== Toxoplasma gondii WDHD1/CFT4 second beta-propeller domain-containing protein (TGGT1_312500) ==

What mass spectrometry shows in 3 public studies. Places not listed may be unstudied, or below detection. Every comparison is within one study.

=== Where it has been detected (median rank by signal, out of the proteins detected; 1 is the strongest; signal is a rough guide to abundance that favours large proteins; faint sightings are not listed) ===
  tachyzoites | rank 2800 of 4800 (2 studies, 2700 to 3000)

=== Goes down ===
  iron depletion (deferoxamine) vs control — Toxoplasma gondii GT1 tachyzoites purified from infected human foreskin fibroblast cultures — 8.5× (n=3)
  1% oxygen vs 21% oxygen, in parasites with wild-type TgPRO — Toxoplasma gondii tachyzoites (RH dKU80 background) complemented with TgPRO, grown in human fibroblasts and isolated — 1.4× (n=3)